# ER-lumen versus cytosolic biotin ligase labelling in Drosophila larval fat body 6 h after wing disc ablation

This compares two proximity-labelling enzymes expressed only in the larval fat body. One is BirA*G3 retained in the ER lumen, and the other is untargeted TurboID in the cytosol and nucleus. Both biotinylate nearby proteins in biotin-fed larvae. The larvae were sampled 6 h after wing imaginal disc ablation by a temperature-sensitive diphtheria toxin, and biotinylated fat body proteins were captured on NeutrAvidin beads.

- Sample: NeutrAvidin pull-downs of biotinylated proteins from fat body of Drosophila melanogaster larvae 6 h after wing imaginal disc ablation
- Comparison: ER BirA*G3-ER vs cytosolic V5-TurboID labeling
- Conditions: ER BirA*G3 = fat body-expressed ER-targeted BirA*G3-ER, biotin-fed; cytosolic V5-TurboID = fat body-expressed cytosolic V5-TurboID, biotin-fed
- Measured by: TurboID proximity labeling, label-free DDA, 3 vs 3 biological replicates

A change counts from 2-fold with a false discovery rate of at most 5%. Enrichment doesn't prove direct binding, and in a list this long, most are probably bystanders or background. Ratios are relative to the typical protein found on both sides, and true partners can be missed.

Of 1047 proteins compared, 274 were enriched.

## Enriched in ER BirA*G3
- Epoxide hydrolase (Jheh2)  940-fold, 3/3 agree
- Selenoprotein F (Sep15)  940-fold, 3/3 agree
- LD25575p (P58IPK)  860-fold, 3/3 agree
- Adipocyte plasma membrane-associated protein Hemomucin (Hmu)  730-fold, 3/3 agree
- CG9911, isoform A (CG9911)  650-fold, 3/3 agree
- Uncharacterized protein, isoform A (CG17271)  620-fold, 3/3 agree
- LD29322p (Dmel\CG8507)  580-fold, 3/3 agree
- Peptidylprolyl isomerase (Fkbp14)  570-fold, 3/3 agree
- LDLR chaperone boca (boca)  460-fold, 3/3 agree
- Dol-P-Man:Man(7)GlcNAc(2)-PP-Dol alpha-1,6-mannosyltransferase (Alg12)  400-fold, 3/3 agree
- CG2918, isoform A (EG:25E8.1)  390-fold, 3/3 agree
- Endoplasmic reticulum lectin 1 (Dmel\CG6766)  380-fold, 3/3 agree
- Calreticulin, isoform B (Calr)  300-fold, 3/3 agree
- GH11385p (Irc)  260-fold, 3/3 agree
- RE58433p (Creld)  210-fold, 3/3 agree
- CG9512, isoform A (CG9512)  210-fold, 3/3 agree
- Glycosyltransferase 25 family member (CG31915)  190-fold, 3/3 agree
- Reticulocalbin-3 (scf)  180-fold, 3/3 agree
- Aspartyl beta-hydroxylase, isoform L (Asph)  170-fold, 3/3 agree
- Malectin domain-containing protein (Dmel\CG9257)  170-fold, 3/3 agree
- Ergic53, isoform A (ergic53)  160-fold, 3/3 agree
- LDL receptor protein 1, isoform F (LRP1)  150-fold, 3/3 agree
- Nuclear pore membrane glycoprotein 210 (Gp210)  140-fold, 3/3 agree
- Protein disulfide-isomerase (ERp60)  130-fold, 3/3 agree
- DnaJ homolog shv (shv)  130-fold, 3/3 agree
- Protein disulfide-isomerase (Pdi)  130-fold, 3/3 agree
- Nodal modulator 3 (Dmel\CG1371)  130-fold, 3/3 agree
- Lectin type C (lectin-28C)  120-fold, 3/3 agree
- Transport and Golgi organization protein 1 (Tango1)  110-fold, 3/3 agree
- Uncharacterized protein, isoform F (CG42354)  89-fold, 3/3 agree
- GH21273p (BEST:LD29996)  82-fold, 3/3 agree
- Thioredoxin domain-containing protein 5 homolog (prtp)  81-fold, 3/3 agree
- UDP-glucose:glycoprotein glucosyltransferase (Uggt)  77-fold, 3/3 agree
- SD07518p (Spp)  74-fold, 3/3 agree
- GEO07291p1 (Obp99c)  61-fold, 3/3 agree
- CG8100, isoform A (Dmel\CG8100)  58-fold, 3/3 agree
- Protein seele (sel)  56-fold, 3/3 agree
- Glycoprotein 93 (Gp93)  55-fold, 3/3 agree
- LD12946p (MSBP)  53-fold, 3/3 agree
- Medium-chain acyl-CoA ligase ACSF2, mitochondrial (Acsf2)  51-fold, 3/3 agree
- thioredoxin-dependent peroxiredoxin (Prx4)  50-fold, 3/3 agree
- GEO09079p1 (Obp99b)  48-fold, 3/3 agree
- Luciferin 4-monooxygenase (pdgy)  47-fold, 3/3 agree
- Phosphoenolpyruvate carboxykinase [GTP] (Pepck2)  46-fold, 3/3 agree
- Larval serum protein 1 alpha chain (Lsp1alpha)  45-fold, 3/3 agree
- Nucleotide exchange factor Sil1 (Sil1)  45-fold, 3/3 agree
- GH11935p (Ostgamma)  41-fold, 3/3 agree
- Immune induced molecule 33, isoform A (IM33)  36-fold, 2/2 agree
- CG3887, isoform B (CG3887)  31-fold, 3/3 agree
- Eukaryotic translation initiation factor 2-alpha kinase (PEK)  31-fold, 3/3 agree
- GH20802p (Dmel\CG2233)  31-fold, 3/3 agree
- Ferritin (Fer2LCH)  31-fold, 3/3 agree
- Nurim homolog (nrm)  30-fold, 3/3 agree
- Ferritin (Fer1HCH)  29-fold, 3/3 agree
- Hrd3, isoform A (Hrd3)  28-fold, 3/3 agree
- Tiggrin, isoform B (Tig)  28-fold, 3/3 agree
- Protein disulfide-isomerase A6 homolog (CaBP1)  27-fold, 3/3 agree
- CG2118, isoform A (CG2118)  26-fold, 3/3 agree
- Gamma-butyrobetaine dioxygenase (CG14630)  26-fold, 3/3 agree
- Prolyl 4-hydroxylase alpha-related protein PH4[alpha]EFB (PH4alphaEFB)  26-fold, 3/3 agree
- CG3835, isoform A (D2hgdh)  25-fold, 3/3 agree
- Aminomethyltransferase (CG6415)  25-fold, 3/3 agree
- Sarcosine dehydrogenase (Sardh)  24-fold, 3/3 agree
- Electron transfer flavoprotein-ubiquinone oxidoreductase, isoform A (Etf-QO)  24-fold, 3/3 agree
- Alanine--glyoxylate aminotransferase 2, mitochondrial (Dmel\CG11241)  23-fold, 3/3 agree
- Peptidase S1 domain-containing protein (Dmel\CG6067)  23-fold, 3/3 agree
- Torsin-like protein (Torsin)  22-fold, 3/3 agree
- Phosphatidate cytidylyltransferase (CdsA)  21-fold, 3/3 agree
- Terribly reduced optic lobes, isoform AT (trol)  20-fold, 3/3 agree
- Larval serum protein 1 beta, isoform B (Lsp1beta)  20-fold, 3/3 agree
- LD31235p (TORIP)  20-fold, 3/3 agree
- peptidylamidoglycolate lyase (Pal1)  20-fold, 3/3 agree
- Twenty-four, isoform B (tyf)  20-fold, 3/3 agree
- CG5793, isoform B (CG5793)  19-fold, 3/3 agree
- Peptidase S1 domain-containing protein (CG30091)  18-fold, 3/3 agree
- Collagen alpha-1(IV) chain (Col4a1)  18-fold, 3/3 agree
- Fat-body protein 1 (Fbp1)  17-fold, 3/3 agree
- Artemis, isoform B (Dmel\CG32164)  17-fold, 3/3 agree
- RH15675p (Dmel\CG16713)  15-fold, 3/3 agree
- Nicalin (CG4972-RA)  15-fold, 3/3 agree
- Viking, isoform A (vkg)  15-fold, 3/3 agree
- Lysosome-associated membrane glycoprotein 5 (Lamp1)  12-fold, 3/3 agree
- Procollagen-lysine,2-oxoglutarate 5-dioxygenase (Plod)  12-fold, 3/3 agree
- Cation-transporting ATPase (CG6230-RA)  12-fold, 3/3 agree
- Aconitate hydratase, mitochondrial (Acon)  12-fold, 3/3 agree
- Sulfide:quinone oxidoreductase, mitochondrial (Sqor)  11-fold, 3/3 agree
- CG5087, isoform B (Dmel\CG5087)  11-fold, 3/3 agree
- Larval serum protein 1 gamma chain (Lsp1gamma)  11-fold, 3/3 agree
- Probable methylmalonate-semialdehyde/malonate-semialdehyde dehydrogenase [acylating], mitochondrial (CG17896)  11-fold, 3/3 agree
- Pyruvate carboxylase (PCB)  11-fold, 3/3 agree
- LP21446p (Dmel\CG18563)  11-fold, 3/3 agree
- Apolipophorins (apolpp)  11-fold, 3/3 agree
- Epoxide hydrolase (Jheh3)  10-fold, 3/3 agree
- Medium-chain specific acyl-CoA dehydrogenase, mitochondrial (Mcad)  9.9-fold, 3/3 agree
- Succinate--CoA ligase [ADP/GDP-forming] subunit alpha, mitochondrial (Scsalpha1)  9.8-fold, 3/3 agree
- Aspartate aminotransferase (Got2)  9.5-fold, 3/3 agree
- ER membrane protein complex 1, isoform A (EMC1)  9.4-fold, 3/3 agree
- Calnexin 99A, isoform A (Cnx99A)  8.8-fold, 3/3 agree
- Zinc finger protein-like 1 homolog (CG5382)  8.3-fold, 3/3 agree
- Translocon-associated protein subunit alpha (l(1)G0320)  8.3-fold, 3/3 agree
- Large ribosomal subunit protein uL15 (RpL27A)  8.2-fold, 3/3 agree
- Oligosaccharyl transferase 3 (Stt3B)  8.2-fold, 3/3 agree
- alpha-1,2-Mannosidase (Edem2)  8.1-fold, 3/3 agree
- GH15894p (cg2736)  7.8-fold, 3/3 agree
- Ero1-like protein (Ero1L)  7-fold, 3/3 agree
- Dihydrolipoamide acetyltransferase component of pyruvate dehydrogenase complex (CG5599)  7-fold, 3/3 agree
- NTPase, isoform F (NTPase)  6.9-fold, 3/3 agree
- Transport and golgi organization 13, isoform F (Tango13)  6.9-fold, 3/3 agree
- Epoxide hydrolase (Jheh1)  6.6-fold, 3/3 agree
- Ribosomal protein L7, isoform B (RpL7)  6.4-fold, 3/3 agree
- Karst, isoform E (kst)  6.4-fold, 3/3 agree
- LD24679p (Ar5)  6.2-fold, 3/3 agree
- Hephaestus, isoform Y (heph)  6.2-fold, 3/3 agree
- Large ribosomal subunit protein uL2 (RpL8)  6.1-fold, 3/3 agree
- Serrate RNA effector molecule homolog (Ars2)  6.1-fold, 3/3 agree
- Endoplasmic reticulum-Golgi intermediate compartment protein 3 (Dmel\CG7011)  6-fold, 3/3 agree
- Large ribosomal subunit protein eL32 (RpL32)  6-fold, 3/3 agree
- Enolase (Eno)  6-fold, 3/3 agree
- Signal peptidase complex subunit 3 (Spase22-23)  6-fold, 3/3 agree
- Phosphoglycerate kinase (Pgk)  5.9-fold, 3/3 agree
- Larval serum protein 2, isoform B (Lsp2)  5.9-fold, 3/3 agree
- S-methyl-5'-thioadenosine phosphorylase (Mtap)  5.7-fold, 3/3 agree
- Large ribosomal subunit protein uL29 (RpL35)  5.5-fold, 3/3 agree
- LD18032p (CG17465)  5.4-fold, 3/3 agree
- 60S ribosomal protein L27 (RpL27)  5.3-fold, 3/3 agree
- Bicoid stability factor (bsf)  5.1-fold, 3/3 agree
- Uncharacterized protein, isoform B (CG15099)  5-fold, 3/3 agree
- Transmembrane protein 131 homolog (Tmem131)  4.8-fold, 3/3 agree
- Large ribosomal subunit protein eL6 (RpL6)  4.8-fold, 3/3 agree
- Microsomal triacylglycerol transfer protein (Mtp)  4.7-fold, 3/3 agree
- Heat shock 70-kDa protein cognate 3, isoform E (Hsc70-3)  4.7-fold, 3/3 agree
- Large ribosomal subunit protein uL13 (RpL13A)  4.7-fold, 3/3 agree
- GEO09637p1 (RpL37A)  4.6-fold, 3/3 agree
- CG7834, isoform A (CG7834)  4.6-fold, 3/3 agree
- Large ribosomal subunit protein uL4 (RpL4)  4.5-fold, 3/3 agree
- IP17351p (RpL36A)  4.5-fold, 3/3 agree
- 14-3-3zeta, isoform K (14-3-3zeta)  4.5-fold, 3/3 agree
- Amun, isoform A (Amun)  4.4-fold, 3/3 agree
- Glutathione S-transferase D4 (GstD4)  4.4-fold, 3/3 agree
- GEO07453p1 (RpL26)  4.4-fold, 3/3 agree
- Rhythmically expressed gene 2 protein (Reg-2)  4.4-fold, 3/3 agree
- Acetyl-CoA carboxylase, isoform A (ACC)  4.3-fold, 3/3 agree
- Dolichyl-diphosphooligosaccharide--protein glycosyltransferase subunit 2 (OstDelta)  4.3-fold, 3/3 agree
- Golgi complex-localized glycoprotein 1, isoform B (Glg1)  4.3-fold, 3/3 agree
- Heat shock protein 83 (Hsp83)  4.3-fold, 3/3 agree
- Msr-110, isoform C (Msr-110)  4.2-fold, 3/3 agree
- Large ribosomal subunit protein uL1 (RpL10Ab)  4.2-fold, 3/3 agree
- Centrosomal protein Cep290 (Cep290)  4.2-fold, 3/3 agree
- Large ribosomal subunit protein eL20 (RpL18A)  4.1-fold, 3/3 agree
- GTP:AMP phosphotransferase, mitochondrial (Ak3)  4.1-fold, 3/3 agree
- Large ribosomal subunit protein eL28 (RpL28)  4.1-fold, 3/3 agree
- FI01658p (RpL23A)  4-fold, 3/3 agree
- Alpha-1,6-mannosyl-glycoprotein 2-beta-N-acetylglucosaminyltransferase (Mgat2)  4-fold, 3/3 agree
- Autophagy-related 17, isoform B (Atg17)  3.9-fold, 3/3 agree
- CYP6G1 (Cyp6g1)  3.9-fold, 3/3 agree
- Carnitine O-octanoyltransferase, isoform A (CROT)  3.9-fold, 3/3 agree
- AT01533p (Tmem214)  3.8-fold, 3/3 agree
- Electron transfer flavoprotein subunit alpha (wal)  3.8-fold, 3/3 agree
- CG7920, isoform A (CG7920)  3.8-fold, 3/3 agree
- Signal peptidase complex catalytic subunit SEC11 (twr)  3.7-fold, 3/3 agree
- Ras-like GTP-binding protein Rho1 (Rho1)  3.6-fold, 3/3 agree
- Lipid storage droplets surface-binding protein 1 (Lsd-1)  3.6-fold, 3/3 agree
- Histone H4 (His4)  3.5-fold, 3/3 agree
- Protein argonaute-2 (AGO2)  3.5-fold, 3/3 agree
- Protein HBS1 (HBS1)  3.5-fold, 3/3 agree
- Tyrosine-protein phosphatase non-receptor type 61F (Ptp61F)  3.4-fold, 3/3 agree
- Stromal interaction molecule homolog (Stim)  3.4-fold, 3/3 agree
- GH11113p (Galk)  3.3-fold, 3/3 agree
- Large ribosomal subunit protein eL14 (RpL14)  3.3-fold, 3/3 agree
- Host cell factor (Hcf)  3.3-fold, 3/3 agree
- CG7556, isoform A (CG7556)  3.3-fold, 3/3 agree
- PAT complex subunit CCDC47 (Dmel\CG17593)  3.2-fold, 3/3 agree
- Carboxylic ester hydrolase (alpha-Est7)  3.2-fold, 3/3 agree
- Glyceraldehyde-3-phosphate dehydrogenase 2 (Gapdh2)  3.2-fold, 3/3 agree
- Small ribosomal subunit protein uS13 (RpS18)  3.1-fold, 3/3 agree
- Ribosomal protein L15 (RpL15)  3.1-fold, 3/3 agree
- Aconitate hydratase (Irp-1B)  3.1-fold, 3/3 agree
- Ribosomal protein L18, isoform B (RpL18)  3.1-fold, 3/3 agree
- Eukaryotic translation initiation factor 3 subunit E (eIF3e)  3-fold, 3/3 agree
- COP9 signalosome complex subunit 7 (CSN7)  3-fold, 3/3 agree
- CG1518, isoform A (Stt3A)  3-fold, 3/3 agree
- NADH dehydrogenase [ubiquinone] 1 alpha subcomplex subunit 10, mitochondrial (ND-42)  2.9-fold, 3/3 agree
- 40S ribosomal protein S26 (RpS26)  2.9-fold, 3/3 agree
- Cell division cycle 5, isoform A (Cdc5)  2.9-fold, 3/3 agree
- Large ribosomal subunit protein eL34 (RpL34b)  2.9-fold, 3/3 agree
- CG3702, isoform A (CG3702)  2.9-fold, 3/3 agree
- GEO06356p1 (Uev1A)  2.9-fold, 3/3 agree
- RE45833p (Fundc1)  2.9-fold, 3/3 agree
- Histone H3 (His3.3A)  2.9-fold, 3/3 agree
- Dolichyl-diphosphooligosaccharide--protein glycosyltransferase subunit 1 (CG33303)  2.8-fold, 3/3 agree
- 60S ribosomal protein L13 (RpL13)  2.8-fold, 3/3 agree
- LD34157p (Dmel\CG10184)  2.8-fold, 3/3 agree
- 3-hydroxyacyl-CoA dehydrogenase type-2 (scu)  2.8-fold, 3/3 agree
- CG9914, isoform A (CG9914)  2.8-fold, 3/3 agree
- Autophagy-related 18a, isoform E (Atg18a)  2.8-fold, 3/3 agree
- Glyceraldehyde-3-phosphate dehydrogenase 1 (Gapdh1)  2.8-fold, 3/3 agree
- Large ribosomal subunit protein eL34 (RpL34a)  2.8-fold, 3/3 agree
- Inositol-requiring enzyme-1 (Ire1)  2.7-fold, 3/3 agree
- Cytochrome P450 9b2 (Cyp9b2)  2.7-fold, 2/2 agree
- Trifunctional enzyme subunit alpha, mitochondrial (Mtpalpha)  2.7-fold, 3/3 agree
- LD39986p (Rab10)  2.6-fold, 2/2 agree
- Succinate--CoA ligase (Sucb)  2.6-fold, 3/3 agree
- Large ribosomal subunit protein eL21 (RpL21)  2.6-fold, 3/3 agree
- Triosephosphate isomerase (Tpi)  2.6-fold, 3/3 agree
- CG7470, isoform A (Dmel\CG7470)  2.6-fold, 3/3 agree
- Probable cytochrome P450 12a4, mitochondrial (Cyp12a4)  2.5-fold, 3/3 agree
- CG5254, isoform A (EG:BACR19J1.2)  2.5-fold, 3/3 agree
- Large ribosomal subunit protein eL29 (RpL29)  2.5-fold, 3/3 agree
- Ribosomal protein L7A, isoform E (RpL7A)  2.5-fold, 3/3 agree
- Small ribosomal subunit protein uS15 (RpS13)  2.5-fold, 3/3 agree
- Translocon-associated protein subunit delta (Tapdelta)  2.5-fold, 3/3 agree
- Proteasome subunit beta type (Prosbeta2)  2.5-fold, 3/3 agree
- Cytochrome b5-related protein (Cyt-b5-r)  2.4-fold, 3/3 agree
- Malate dehydrogenase (Mdh1)  2.4-fold, 3/3 agree
- Glycosylphosphatidylinositol anchor attachment 1 ortholog (GAA1)  2.4-fold, 3/3 agree
- Fondue, isoform B (fon)  2.4-fold, 3/3 agree
- Protein NipSnap (Nipsnap)  2.4-fold, 3/3 agree
- AT14148p (Sccpdh1)  2.4-fold, 3/3 agree
- CG3609, isoform A (CG3609)  2.3-fold, 3/3 agree
- CHOp24, isoform A (CHOp24)  2.3-fold, 3/3 agree
- Large ribosomal subunit protein uL18 (RpL5)  2.3-fold, 3/3 agree
- Sphingosine-1-phosphate lyase (Sply)  2.3-fold, 3/3 agree
- Pyruvate dehydrogenase kinase, isoform B (Pdk)  2.3-fold, 3/3 agree
- Glutamine synthetase 1, mitochondrial (Gs1)  2.3-fold, 3/3 agree
- CG3603, isoform A (CG3603)  2.3-fold, 3/3 agree
- Dolichyl-diphosphooligosaccharide--protein glycosyltransferase 48 kDa subunit (Ost48)  2.3-fold, 3/3 agree
- Small ribosomal subunit protein eS1 (RpS3A)  2.3-fold, 3/3 agree
- Cathepsin L1 (CtsL1)  2.2-fold, 3/3 agree
- Probable isocitrate dehydrogenase [NAD] subunit alpha, mitochondrial (Idh3a)  2.2-fold, 3/3 agree
- Alcohol dehydrogenase (Adh)  2.2-fold, 3/3 agree
- L-2-hydroxyglutarate dehydrogenase, mitochondrial (L2HGDH)  2.2-fold, 3/3 agree
- CG1774, isoform A (CG1774)  2.2-fold, 3/3 agree
- IP05441p (Dmel\CG31937)  2.2-fold, 3/3 agree
- Small ribosomal subunit protein uS4 (RpS9)  2.2-fold, 3/3 agree
- 2-oxoisovalerate dehydrogenase subunit beta, mitochondrial (CG17691)  2.2-fold, 3/3 agree
- Small ribosomal subunit protein eS17 (RpS17)  2.2-fold, 3/3 agree
- Small ribosomal subunit protein eS4 (RpS4)  2.2-fold, 3/3 agree
- FI01544p (Rab1)  2.1-fold, 3/3 agree
- Translocon-associated protein subunit beta (SsRbeta)  2.1-fold, 3/3 agree
- Aralar1, isoform F (aralar1)  2.1-fold, 3/3 agree
- Large ribosomal subunit protein eL30 (RpL30)  2.1-fold, 3/3 agree
- 40S ribosomal protein S24 (RpS24)  2.1-fold, 3/3 agree
- C-1-tetrahydrofolate synthase, cytoplasmic (pug)  2.1-fold, 3/3 agree
- Mitochondrial pyruvate carrier (CG9396-RA)  2.1-fold, 3/3 agree
- Probable cytochrome P450 28a5 (Cyp28a5)  2.1-fold, 3/3 agree
- Congested-like trachea protein (colt)  2.1-fold, 3/3 agree
- Glycine N-methyltransferase (Gnmt)  2.1-fold, 3/3 agree
- Peptidyl-prolyl cis-trans isomerase (Cyp1)  2.1-fold, 3/3 agree
- Succinate--CoA ligase (skap)  2.1-fold, 3/3 agree
- CG3961, isoform A (Dmel\CG3961)  2.1-fold, 3/3 agree
- GEO12513p1 (RpS14b)  2.1-fold, 3/3 agree
- RH59310p (spidey)  2.1-fold, 3/3 agree
- Glucose-6-phosphate isomerase (Pgi)  2.1-fold, 3/3 agree
- CG8036, isoform B (CG8036)  2.1-fold, 3/3 agree
- Large ribosomal subunit protein eL36 (RpL36)  2.1-fold, 3/3 agree
- Actin-42A (Act42A)  2-fold, 3/3 agree
- Sterol carrier protein 2 (ScpX)  2-fold, 3/3 agree
- RE08101p (Tm1)  2-fold, 3/3 agree
- Protein krasavietz (kra)  2-fold, 2/2 agree
- 26-29kD-proteinase (26-29-p)  2-fold, 3/3 agree

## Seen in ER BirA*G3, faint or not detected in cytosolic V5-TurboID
- Galactosylgalactosylxylosylprotein 3-beta-glucuronosyltransferase I (GlcAT-I)  3/3 replicates
- Glucosidase 1, isoform B (GCS1)  3/3 replicates
- Nucleobindin 1 (NUCB1)  3/3 replicates
- SREBP cleavage activating protein (SCAP)  3/3 replicates
- Mesencephalic astrocyte-derived neurotrophic factor homolog (Manf)  3/3 replicates
- CG9691, isoform A (CG9691)  3/3 replicates
- CG5390, isoform A (CG5390-RA)  3/3 replicates
- alpha-1,2-Mannosidase (Edem1)  3/3 replicates
- Peptidyl-prolyl cis-trans isomerase (CG2852)  3/3 replicates
- GH24192p (Dmel\CG13671)  3/3 replicates
- Adenosine deaminase-related growth factor D (Adgf-D)  3/3 replicates
- Uncharacterized protein, isoform A (CG12159)  3/3 replicates
- Alpha-(1,6)-fucosyltransferase (FucT6)  3/3 replicates
- CD109 antigen (Tep2)  3/3 replicates

ER-resident folding factors (calreticulin, Pdi, ERp60, Fkbp14, reticulocalbin) are prominent in the enriched set. They are joined by proteins of ER export and early trafficking, such as the ER exit-site protein Tango1, the cargo receptor ergic53 and the LDL receptor chaperone boca. Nuclear pore glycoprotein Gp210 spans the nuclear envelope, which is continuous with the ER. Because the cytosolic ligase labels far more cytosolic and nuclear protein, these ratios reflect relative enrichment of the ER labelling pattern.